# Prostaglandin D2 receptor 2 (PTGDR2), Homo sapiens

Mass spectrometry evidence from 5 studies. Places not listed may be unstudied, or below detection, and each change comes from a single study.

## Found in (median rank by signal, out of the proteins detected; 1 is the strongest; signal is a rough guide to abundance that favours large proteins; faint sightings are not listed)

* CD8+ T cell clones — no. 1300 of 2800 (1 study)

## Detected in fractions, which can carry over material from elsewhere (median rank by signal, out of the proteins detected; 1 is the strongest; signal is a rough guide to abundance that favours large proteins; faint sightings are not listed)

* cerebral cortex, microvessels — no. 1300 of 6100 (1 study)

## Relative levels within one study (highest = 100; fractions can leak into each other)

* ALL-SIL cells 100, CCRF-CEM cells 71, MOLT-13 cells 50, PEER cells 26, down to COG-LL-319h cells 5

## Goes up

* 1 mM FAC vs untreated [human Huh7 hepatoma cells]: 1.7-fold (n=4)
* 10 mM FAC vs untreated [human Huh7 hepatoma cells]: 3.8-fold (n=4)
* 10 mM FAC with copper vs untreated [human Huh7 hepatoma cells]: 3.5-fold (n=4)

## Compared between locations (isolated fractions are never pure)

* isolated cerebral vessels vs bulk cortical tissue [cortical brain tissue of healthy adult humans]: 43-fold higher (n=4)